**Spleen metabolome of saline-infused mice 4 days after 10 Gy irradiation compared with unirradiated controls**

Saline-infused mice received 10 Gy of caesium-137 gamma radiation to the whole body, split into two doses three hours apart. Their spleens were collected four days later and profiled by LC-MS after solvent extraction. Controls received the same infusion but no radiation. This dose ablates the bone marrow and kills most lymphocytes.

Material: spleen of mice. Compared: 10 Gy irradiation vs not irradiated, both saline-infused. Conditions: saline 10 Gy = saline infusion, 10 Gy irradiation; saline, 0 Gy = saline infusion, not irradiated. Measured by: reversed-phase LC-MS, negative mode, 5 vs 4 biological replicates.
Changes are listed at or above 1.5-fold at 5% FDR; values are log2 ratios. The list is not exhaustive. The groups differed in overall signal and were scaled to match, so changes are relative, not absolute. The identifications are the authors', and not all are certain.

Of 85 compounds compared, 12 were higher and 12 lower in “saline 10 Gy” than in “saline, 0 Gy”.

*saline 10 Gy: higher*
- N-Acetylcitrulline | +1.9, 5/5 agree
- FA 18:2 | +1.1, 5/5 agree
- Glucose | +1.1, 5/5 agree
- N-Acetylneuraminic acid | +1.0, 5/5 agree
- 2-Aminomuconic acid | +0.9, 5/5 agree
- N-Glycolylneuraminic acid | +0.9, 5/5 agree
- 5,6-Dihydrothymine | +0.9, 5/5 agree
- UMP | +0.8, 5/5 agree
- S1P | +0.7, 5/5 agree
- Uric acid | +0.6, 5/5 agree
- Docosahexaenoic acid | +0.6, 5/5 agree
- FA 20:4 | +0.6, 5/5 agree

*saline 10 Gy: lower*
- ATP | -6.8, 5/5 agree
- CDP | -4.3, 4/4 agree
- GDP | -3.8, 4/4 agree
- Fructose 1,6-bisphosphate | -3.7, 5/5 agree
- ADP | -3.5, 5/5 agree
- Phosphoenolpyruvic acid | -2.6, 5/5 agree
- Quinolinic acid | -2.5, 5/5 agree
- Thymidine | -1.9, 5/5 agree
- 2-Phosphoglyceric acid or 3-Phosphoglyceric acid | -1.7, 5/5 agree
- Xanthine | -1.2, 5/5 agree
- CDP-ethanolamine | -0.8, 5/5 agree
- Phosphoethanolamine | -0.7, 5/5 agree

Nucleotide di- and triphosphates (ATP, CDP, GDP, ADP) and late glycolytic intermediates drop strongly, and thymidine is also lower. N-acetylcitrulline, free sialic acids, polyunsaturated fatty acids and uric acid rise. Because lymphoid cells are lost after such doses, tissue composition differs between the groups.